Protein content of subcutaneous white adipose tissue from male C57BL/6 mice on a control diet [1-260 of 5724]

Subcutaneous white fat was taken from male C57BL/6 mice kept on a low-fat (10% of calories) control diet. The tissue was homogenised in saline, and the soluble proteins were precipitated and digested for data-independent acquisition mass spectrometry.

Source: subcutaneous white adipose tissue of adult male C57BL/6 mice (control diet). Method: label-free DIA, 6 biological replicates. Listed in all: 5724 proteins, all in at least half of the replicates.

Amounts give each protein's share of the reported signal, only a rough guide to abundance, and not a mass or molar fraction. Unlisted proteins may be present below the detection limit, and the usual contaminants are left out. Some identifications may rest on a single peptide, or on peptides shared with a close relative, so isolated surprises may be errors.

rank	gene	accession	protein	share (%)
1	Alb	P07724	Albumin	5.6
2	Fabp4	P04117	Fatty acid-binding protein, adipocyte	5.2
3	Ca3	P16015	Carbonic anhydrase 3	3
4	Hbb-b2	P02089	Hemoglobin subunit beta-2	2.6
5	Hba	P01942	Hemoglobin subunit alpha	2
6	Apoa1	Q00623	Apolipoprotein A-I	1.5
7	Tf	Q921I1	Serotransferrin	1.2
8	Lum	P51885	Lumican	0.82
9	Ldha	P06151	L-lactate dehydrogenase A chain	0.75
10	Hpx	Q91X72	Hemopexin	0.72
11	Fasn	P19096	Fatty acid synthase	0.56
12	Atp5f1a	Q03265	ATP synthase F(1) complex subunit alpha, mitochondrial	0.54
13	Lgals1	P16045	Galectin-1	0.53
14	Hbb-b1	P02088	Hemoglobin subunit beta-1	0.51
15	Mdh1	P14152	Malate dehydrogenase, cytoplasmic	0.5
16	Atp5f1b	P56480	ATP synthase F(1) complex catalytic subunit beta, mitochondrial	0.5
17	Gapdh	P16858	Glyceraldehyde-3-phosphate dehydrogenase	0.49
18	Aldh2	P47738	Aldehyde dehydrogenase, mitochondrial	0.48
19	Serpina1a	P07758	Alpha-1-antitrypsin 1-1	0.48
20	Serpina1d	Q00897	Alpha-1-antitrypsin 1-4	0.46
21	Ttr	P07309	Transthyretin	0.44
22	Vim	P20152	Vimentin	0.42
23	H4c1	P62806	Histone H4	0.37
24	Cd36	Q08857	Platelet glycoprotein 4	0.37
25	Prdx1	P35700	Peroxiredoxin-1	0.36
26	Tuba1c	P68373	Tubulin alpha-1C chain	0.36
27	Anxa2	P07356	Annexin A2	0.36
28	Tubb4b	P68372	Tubulin beta-4B chain	0.36
29	Anxa5	P48036	Annexin A5	0.35
30	Plin1	Q8CGN5	Perilipin-1	0.34
31	Pc	Q05920	Pyruvate carboxylase, mitochondrial	0.34
32	Dcn	P28654	Decorin	0.33
33	Pkm	P52480	Pyruvate kinase PKM	0.32
34	Hspa1a	Q61696	Heat shock 70 kDa protein 1A	0.32
35	H2ac20/Hist2h2aa1	Q64523	Histone H2A type 2-C	0.31
36	Pzp	Q61838	Pregnancy zone protein	0.31
37	Idh1	O88844	Isocitrate dehydrogenase [NADP] cytoplasmic	0.31
38	Ehd2	Q8BH64	EH domain-containing protein 2	0.31
39	Igsf10	Q3V1M1	Immunoglobulin superfamily member 10	0.3
40	Mug1	P28665	Murinoglobulin-1	0.29
41	Ftl1	P29391	Ferritin light chain 1	0.29
42	Sod1	P08228	Superoxide dismutase [Cu-Zn]	0.29
43	Ces1d	Q8VCT4	Carboxylesterase 1D	0.29
44	Hspa8	P63017	Heat shock cognate 71 kDa protein	0.27
45	Mdh2	P08249	Malate dehydrogenase, mitochondrial	0.26
46	Prdx6	O08709	Peroxiredoxin-6	0.25
47	Aoc3	O70423	Amine oxidase [copper-containing] 3	0.25
48	Pdia3	P27773	Protein disulfide-isomerase A3	0.24
49	Etfb	Q9DCW4	Electron transfer flavoprotein subunit beta	0.24
50	Prelp	Q9JK53	Prolargin	0.24
51	Pfn1	P62962	Profilin-1	0.23
52	Fabp3	P11404	Fatty acid-binding protein, heart	0.23
53	Hsp90ab1	P11499	Heat shock protein HSP 90-beta	0.23
54	Tpi1	P17751	Triosephosphate isomerase	0.22
55	Actb	P60710	Actin, cytoplasmic 1	0.22
56	Tkt	P40142	Transketolase	0.22
57	Eno1	P17182	Alpha-enolase	0.22
58	H2bc7/H2bc14/H2bc3/…	P10853	Histone H2B type 1-F/J/L	0.21
59	Gstm2	P15626	Glutathione S-transferase Mu 2	0.21
60	Cs	Q9CZU6	Citrate synthase, mitochondrial	0.2
61	Akr1b1	P45376	Aldo-keto reductase family 1 member B1	0.2
62	Gpd1	P13707	Glycerol-3-phosphate dehydrogenase [NAD(+)], cytoplasmic	0.2
63	Acsl5	Q8JZR0	Long-chain-fatty-acid--CoA ligase 5	0.2
64	Ehd1	Q9WVK4	EH domain-containing protein 1	0.19
65	Cavin1	O54724	Caveolae-associated protein 1	0.19
66	Slc25a5	P51881	ADP/ATP translocase 2	0.18
67	Lipe	P54310	Hormone-sensitive lipase	0.18
68	Ppia	P17742	Peptidyl-prolyl cis-trans isomerase A	0.18
69	Col1a2	Q01149	Collagen alpha-2(I) chain	0.18
70	Anxa6	P14824	Annexin A6	0.18
71	Mcpt4	P21812	Mast cell protease 4	0.18
72	Ywhag	P61982	14-3-3 protein gamma	0.18
73	Calr	P14211	Calreticulin	0.17
74	Psap	Q61207	Prosaposin	0.17
75	Eef2	P58252	Elongation factor 2	0.17
76	Nme2	Q01768	Nucleoside diphosphate kinase B	0.17
77	Hadh	Q61425	Hydroxyacyl-coenzyme A dehydrogenase, mitochondrial	0.17
78	Adipoq	Q60994	Adiponectin	0.16
79	Apoa2	P09813	Apolipoprotein A-II	0.16
80	Myo1c	Q9WTI7	Unconventional myosin-Ic	0.16
81	Apoa4	P06728	Apolipoprotein A-IV	0.16
82	Pgd	Q9DCD0	6-phosphogluconate dehydrogenase, decarboxylating	0.16
83	Loxhd1	C8YR32	Lipoxygenase homology domain-containing protein 1	0.16
84	Gpx1	P11352	Glutathione peroxidase 1	0.16
85	Serpina1e	Q00898	Alpha-1-antitrypsin 1-5	0.15
86	Serpina3m	Q03734	Serine protease inhibitor A3M	0.15
87	Hspa5	P20029	Endoplasmic reticulum chaperone BiP	0.15
88	Acly	Q91V92	ATP-citrate synthase	0.15
89	Phgdh	Q61753	D-3-phosphoglycerate dehydrogenase	0.15
90	Gstp1	P19157	Glutathione S-transferase P 1	0.15
91	Tubb2b	Q9CWF2	Tubulin beta-2B chain	0.15
92	H1-2	P15864	Histone H1.2	0.15
93	Idh3a	Q9D6R2	Isocitrate dehydrogenase [NAD] subunit alpha, mitochondrial	0.15
94	Gsn	P13020	Gelsolin	0.14
95	Gstm1	P10649	Glutathione S-transferase Mu 1	0.14
96	Cfl1	P18760	Cofilin-1	0.14
97	Cyb5a	P56395	Cytochrome b5	0.14
98	Prdx2	Q61171	Peroxiredoxin-2	0.14
99	Pgm1	Q9D0F9	Phosphoglucomutase-1	0.13
100	Me1	P06801	NADP-dependent malic enzyme	0.13
101	Cltc	Q68FD5	Clathrin heavy chain 1	0.13
102	Hspa2	P17156	Heat shock-related 70 kDa protein 2	0.13
103	Abhd5	Q9DBL9	1-acylglycerol-3-phosphate O-acyltransferase ABHD5	0.13
104	Arhgdia	Q99PT1	Rho GDP-dissociation inhibitor 1	0.13
105	Txn	P10639	Thioredoxin	0.13
106	Aco2	Q99KI0	Aconitate hydratase, mitochondrial	0.13
107	Tns3	Q5SSZ5	Tensin-3	0.13
108	Vcp	Q01853	Transitional endoplasmic reticulum ATPase	0.12
109	Serpinh1	P19324	Serpin H1	0.12
110	Serpina1b	P22599	Alpha-1-antitrypsin 1-2	0.12
111	Tuba3a	P05214	Tubulin alpha-3 chain	0.12
112	Serpina3k	P07759	Serine protease inhibitor A3K	0.12
113	Kng1	O08677	Kininogen-1	0.12
114	C3	P01027	Complement C3	0.12
115	Acadm	P45952	Medium-chain specific acyl-CoA dehydrogenase, mitochondrial	0.12
116	Glul	P15105	Glutamine synthetase	0.12
117	Hspa9	P38647	Stress-70 protein, mitochondrial	0.12
118	Zc3h14	Q8BJ05	Zinc finger CCCH domain-containing protein 14	0.12
119	Scp2	P32020	Sterol carrier protein 2	0.11
120	Acaca	Q5SWU9	Acetyl-CoA carboxylase 1	0.11
121	Anxa1	P10107	Annexin A1	0.11
122	Cavin2	Q63918	Caveolae-associated protein 2	0.11
123	Acaa2	Q8BWT1	3-ketoacyl-CoA thiolase, mitochondrial	0.11
124	Hadhb	Q99JY0	Trifunctional enzyme subunit beta, mitochondrial	0.11
125	Ywhaz	P63101	14-3-3 protein zeta/delta	0.11
126	Cndp2	Q9D1A2	Cytosolic non-specific dipeptidase	0.11
127	Selenbp1	P17563	Methanethiol oxidase	0.11
128	Fgg	Q8VCM7	Fibrinogen gamma chain	0.11
129	Ywhab	Q9CQV8	14-3-3 protein beta/alpha	0.11
130	Slc25a3	Q8VEM8	Solute carrier family 25 member 3	0.11
131	Lcp1	Q61233	Plastin-2	0.11
132	Por	P37040	NADPH--cytochrome P450 reductase	0.11
133	G6pdx	Q00612	Glucose-6-phosphate 1-dehydrogenase X	0.11
134	Fabp5	Q05816	Fatty acid-binding protein 5	0.11
135	Pdhb	Q9D051	Pyruvate dehydrogenase E1 component subunit beta, mitochondrial	0.11
136	Ripor2	Q80U16	Rho family-interacting cell polarization regulator 2	0.1
137	Apoe	P08226	Apolipoprotein E	0.1
138	Eef1a1	P10126	Elongation factor 1-alpha 1	0.1
139	Prdx5	P99029	Peroxiredoxin-5, mitochondrial	0.099
140	Ivd	Q9JHI5	Isovaleryl-CoA dehydrogenase, mitochondrial	0.098
141	Aldoc	P05063	Fructose-bisphosphate aldolase C	0.098
142	Ephx2	P34914	Bifunctional epoxide hydrolase 2	0.096
143	Sncg	Q9Z0F7	Gamma-synuclein	0.095
144	Pdia6	Q922R8	Protein disulfide-isomerase A6	0.094
145	Acat1	Q8QZT1	Acetyl-CoA acetyltransferase, mitochondrial	0.094
146	P4hb	P09103	Protein disulfide-isomerase	0.093
147	Etfa	Q99LC5	Electron transfer flavoprotein subunit alpha, mitochondrial	0.093
148	Fgb	Q8K0E8	Fibrinogen beta chain	0.093
149	Ctsd	P18242	Cathepsin D	0.093
150	Dlat	Q8BMF4	Dihydrolipoyllysine-residue acetyltransferase component of pyruvate dehydrogenase complex, mitochondrial	0.092
151	Msn	P26041	Moesin	0.092
152	Actg1	P63260	Actin, cytoplasmic 2	0.092
153	Apoh	Q01339	Beta-2-glycoprotein 1	0.091
154	Carmil1	Q6EDY6	F-actin-uncapping protein LRRC16A	0.091
155	Hsp90b1	P08113	Endoplasmin	0.091
156	Eif4a1	P60843	Eukaryotic initiation factor 4A-I	0.09
157	Hspb1	P14602	Heat shock protein beta-1	0.089
158	Actn1	Q7TPR4	Alpha-actinin-1	0.089
159	Rps3	P62908	Small ribosomal subunit protein uS3	0.088
160	B2m	P01887	Beta-2-microglobulin	0.088
161	Acsl1	P41216	Long-chain-fatty-acid--CoA ligase 1	0.088
162	Cat	P24270	Catalase	0.087
163	Rpsa	P14206	Small ribosomal subunit protein uS2	0.087
164	Mpz	P27573	Myelin protein P0	0.087
165	Fbn1	Q61554	Fibrillin-1	0.087
166	Anxa3	O35639	Annexin A3	0.087
167	Pgam1	Q9DBJ1	Phosphoglycerate mutase 1	0.087
168	Mgll	O35678	Monoglyceride lipase	0.086
169	Orm1	Q60590	Alpha-1-acid glycoprotein 1	0.086
170	Dpysl2	O08553	Dihydropyrimidinase-related protein 2	0.086
171	Acads	Q07417	Short-chain specific acyl-CoA dehydrogenase, mitochondrial	0.086
172	Cycs	P62897	Cytochrome c, somatic	0.085
173	Serpinb6	Q60854	Serpin B6	0.085
174	Ighm	P01872	Immunoglobulin heavy constant mu	0.084
175	Slc25a4	P48962	ADP/ATP translocase 1	0.084
176	H3c2	P84228	Histone H3.2	0.084
177	Aldh6a1	Q9EQ20	Methylmalonate-semialdehyde/malonate-semialdehyde dehydrogenase [acylating], mitochondrial	0.082
178	Fga	E9PV24	Fibrinogen alpha chain	0.081
179	Bcat2	O35855	Branched-chain-amino-acid aminotransferase, mitochondrial	0.081
180	Cox6b1	P56391	Cytochrome c oxidase subunit 6B1	0.08
181	Eno2	P17183	Gamma-enolase	0.08
182	Pgk1	P09411	Phosphoglycerate kinase 1	0.08
183	Pdha1	P35486	Pyruvate dehydrogenase E1 component subunit alpha, somatic form, mitochondrial	0.079
184	Rpl6	P47911	Large ribosomal subunit protein eL6	0.079
185	Mtco2	P00405	Cytochrome c oxidase subunit 2	0.078
186	F13a1	Q8BH61	Coagulation factor XIII A chain	0.078
187	Eef1g	Q9D8N0	Elongation factor 1-gamma	0.078
188	Mup18/Mup6/Mup11	A2BIM8	Major urinary protein 18	0.077
189	Atp5f1d	Q9D3D9	ATP synthase F(1) complex subunit delta, mitochondrial	0.077
190	Cox4i1	P19783	Cytochrome c oxidase subunit 4 isoform 1, mitochondrial	0.077
191	Ywhaq	P68254	14-3-3 protein theta	0.077
192	Ube2v2	Q9D2M8	Ubiquitin-conjugating enzyme E2 variant 2	0.077
193	Taldo1	Q93092	Transaldolase	0.077
194	Rps27a	P62983	Ubiquitin-ribosomal protein eS31 fusion protein	0.077
195	Capza2	P47754	F-actin-capping protein subunit alpha-2	0.076
196	Aspn	Q99MQ4	Asporin	0.075
197	Hspd1	P63038	60 kDa heat shock protein, mitochondrial	0.075
198	Fth1	P09528	Ferritin heavy chain	0.075
199	Dbi	P31786	Acyl-CoA-binding protein	0.075
200	Eci1	P42125	Enoyl-CoA delta isomerase 1, mitochondrial	0.074
201	Echdc1	Q9D9V3	Ethylmalonyl-CoA decarboxylase	0.074
202	Aldoa	P05064	Fructose-bisphosphate aldolase A	0.074
203	Ppa1	Q9D819	Inorganic pyrophosphatase	0.073
204	Rps9	Q6ZWN5	Small ribosomal subunit protein uS4	0.073
205	Ndufs1	Q91VD9	NADH-ubiquinone oxidoreductase 75 kDa subunit, mitochondrial	0.073
206	Echs1	Q8BH95	Enoyl-CoA hydratase, mitochondrial	0.072
207	Pebp1	P70296	Phosphatidylethanolamine-binding protein 1	0.072
208	Sod2	P09671	Superoxide dismutase [Mn], mitochondrial	0.072
209	Aldh1a2	Q62148	Retinal dehydrogenase 2	0.072
210	Cpa3	P15089	Mast cell carboxypeptidase A	0.072
211	Hsd17b4	P51660	Peroxisomal multifunctional enzyme type 2	0.071
212	Gda	Q9R111	Guanine deaminase	0.071
213	Bgn	P28653	Biglycan	0.071
214	Aldh1l1	Q8R0Y6	Cytosolic 10-formyltetrahydrofolate dehydrogenase	0.07
215	Ak2	Q9WTP6	Adenylate kinase 2, mitochondrial	0.07
216	Eef1d	P57776	Elongation factor 1-delta	0.07
217	Rac1	P63001	Ras-related C3 botulinum toxin substrate 1	0.07
218	Ogdh	Q60597	2-oxoglutarate dehydrogenase complex component E1	0.07
219	Ces1c	P23953	Carboxylesterase 1C	0.07
220	Calm1/Calm2/Calm3	P0DP26	Calmodulin-1	0.07
221	Park7	Q99LX0	Parkinson disease protein 7 homolog	0.07
222	Hspe1	Q64433	10 kDa heat shock protein, mitochondrial	0.07
223	Csad	Q9DBE0	Cysteine sulfinic acid decarboxylase	0.07
224	Ckm	P07310	Creatine kinase M-type	0.07
225	Atp5mf	P56135	ATP synthase F(0) complex subunit f, mitochondrial	0.07
226	Flna	Q8BTM8	Filamin-A	0.069
227	Gdi2	Q61598	Rab GDP dissociation inhibitor beta	0.069
228	Prdx3	P20108	Thioredoxin-dependent peroxide reductase, mitochondrial	0.068
229	Cp	Q61147	Ceruloplasmin	0.067
230	Esyt1	Q3U7R1	Extended synaptotagmin-1	0.067
231	Hadha	Q8BMS1	Trifunctional enzyme subunit alpha, mitochondrial	0.067
232	Atp5f1c	Q91VR2	ATP synthase F(1) complex subunit gamma, mitochondrial	0.066
233	Hrg	Q9ESB3	Histidine-rich glycoprotein	0.066
234	Rps18	P62270	Small ribosomal subunit protein uS13	0.066
235	Hnrnpa2b1	O88569	Heterogeneous nuclear ribonucleoproteins A2/B1	0.066
236	Tln1	P26039	Talin-1	0.065
237	Ndufa4	Q62425	Cytochrome c oxidase subunit NDUFA4	0.065
238	Decr1	Q9CQ62	2,4-dienoyl-CoA reductase [(3E)-enoyl-CoA-producing], mitochondrial	0.064
239	Pccb	Q99MN9	Propionyl-CoA carboxylase beta chain, mitochondrial	0.064
240	Ube2n	P61089	Ubiquitin-conjugating enzyme E2 N	0.063
241	Wdr1	O88342	WD repeat-containing protein 1	0.063
242	Slc25a1	Q8JZU2	Tricarboxylate transport protein, mitochondrial	0.062
243	Tuba4a	P68368	Tubulin alpha-4A chain	0.062
244	Glud1	P26443	Glutamate dehydrogenase 1, mitochondrial	0.062
245	Slc1a5	P51912	Neutral amino acid transporter B(0)	0.062
246	Cox5a	P12787	Cytochrome c oxidase subunit 5A, mitochondrial	0.061
247	Serpinc1	P32261	Antithrombin-III	0.061
248	H2-K1	P01901	H-2 class I histocompatibility antigen, K-B alpha chain	0.061
249	Aacs	Q9D2R0	Acetoacetyl-CoA synthetase	0.061
250	Rpl14	Q9CR57	Large ribosomal subunit protein eL14	0.061
251	Fkbp1a	P26883	Peptidyl-prolyl cis-trans isomerase FKBP1A	0.06
252	Cavin3	Q91VJ2	Caveolae-associated protein 3	0.06
253	Acaa1a	Q921H8	3-ketoacyl-CoA thiolase A, peroxisomal	0.059
254	Vwa5a	Q99KC8	von Willebrand factor A domain-containing protein 5A	0.059
255	Snx2	Q9CWK8	Sorting nexin-2	0.059
256	Rab11b	P46638	Ras-related protein Rab-11B	0.058
257	P03987	P03987	Ig gamma-3 chain C region	0.058
258	Capn2	O08529	Calpain-2 catalytic subunit	0.058
259	Ran	P62827	GTP-binding nuclear protein Ran	0.058
260	Gpt	Q8QZR5	Alanine aminotransferase 1	0.057

Albumin leads the list, and many other plasma proteins rank high (apolipoprotein A-I, transferrin, hemopexin, alpha-1-antitrypsins, murinoglobulin-1, pregnancy zone protein), along with hemoglobin, so blood and interstitial fluid contribute substantially. Adipocyte proteins such as Fabp4, carbonic anhydrase 3, fatty acid synthase and perilipin-1 are also prominent. The matrix proteoglycans lumican and decorin reflect the connective tissue of this depot.